## Virulence sensor protein BvgS (bvgS), Bordetella pertussis

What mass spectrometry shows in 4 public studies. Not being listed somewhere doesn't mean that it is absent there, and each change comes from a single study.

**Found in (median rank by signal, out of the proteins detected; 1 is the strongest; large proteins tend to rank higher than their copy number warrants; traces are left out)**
  cultured cells  rank 590 of 1500 (4 studies, 380 to 900)

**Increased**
  hfq deletion vs wild type, both in iron-replete medium, in Bordetella pertussis Tohama I cultured in Steiner-Scholte medium: 1.9x (n=4)

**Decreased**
  JN1 rplN 5'-UTR mutant vs wild type, in Bordetella pertussis Tohama I bacterial cells grown in Stainer-Scholte medium: 2.6x (n=3)
  50 mM MgSO4 modulating conditions vs non-modulating conditions, in wild type, in Bordetella pertussis Tohama I cells grown in Stainer-Scholte medium: 2x (n=5)